Title: Dvl2 – Dishevelled segment polarity protein 2 in Rattus norvegicus

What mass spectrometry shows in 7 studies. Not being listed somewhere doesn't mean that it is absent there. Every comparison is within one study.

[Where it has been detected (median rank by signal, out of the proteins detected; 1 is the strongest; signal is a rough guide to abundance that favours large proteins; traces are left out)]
- heart primordium [no. 2600 of 7200 (1 study)]
- spermatocytes [no. 2100 of 4300 (1 study)]
- cerebral cortex [no. 2100 of 3900 (1 study)]
- spermatids [no. 2200 of 4200 (1 study)]
- primitive heart tube [no. 3300 of 7100 (1 study)]
- Sertoli cells [no. 2700 of 4400 (1 study)]
- neurointermediate lobe of pituitary [no. 4300 of 7800 (1 study)]
- bone marrow mesenchymal stromal cells [no. 4300 of 7300 (1 study)]
- INS-1E cells [no. 6500 of 10000 (1 study)]

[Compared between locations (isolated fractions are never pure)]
- cytoplasm vs total lysate — Rattus norvegicus INS-1E cells — 2.2x higher (n=3)

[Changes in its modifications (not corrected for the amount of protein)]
- S618 phosphorylation (D3ZB71): hyperosmotic stress vs untreated — differentiated rat L6 myotubes — 3.4x higher (n=3)
- S620 phosphorylation (D3ZB71): hyperosmotic stress vs untreated — differentiated rat L6 myotubes — 5x higher (n=3)